## Probable serine/threonine dehydratase, degradative (PA2683) in Pseudomonas aeruginosa [Q9I0F5]

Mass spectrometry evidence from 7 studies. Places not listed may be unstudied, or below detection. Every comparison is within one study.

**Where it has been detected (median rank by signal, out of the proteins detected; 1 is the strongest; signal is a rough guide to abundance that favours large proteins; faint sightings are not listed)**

  cultured cells: rank 1800 of 3800 (5 studies, 1400 to 2000)
  cultured cells (Pseudomonas aeruginosa with Pseudomonas phage WCHPA-P1): rank 2300 of 3400 (1 study)

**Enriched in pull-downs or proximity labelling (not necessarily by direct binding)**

  probe-labelled, biotin-enriched proteins from Pseudomonas aeruginosa PAO1 cells | heme probe IW39 vs DMSO, cells grown in LB medium | 5.9× (n=4)
  probe-labelled, biotin-enriched proteins from Pseudomonas aeruginosa PAO1 cells | heme probe IW39 vs DMSO, cells grown in minimal medium | 6.7× (n=4)
  probe-labelled, biotin-enriched proteins from Pseudomonas aeruginosa PAO1 cells | heme probe IW28 vs DMSO | 2× (n=4)